# CYC1 (Cytochrome c1), Felis catus [M3WFA4]

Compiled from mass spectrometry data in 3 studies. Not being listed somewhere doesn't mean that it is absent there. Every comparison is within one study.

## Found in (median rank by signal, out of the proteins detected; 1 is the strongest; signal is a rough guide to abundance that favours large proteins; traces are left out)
oocytes; #210 of 3200 (1 study)
skeletal muscle; #290 of 2100 (1 study)
heart; #200 of 530 (1 study)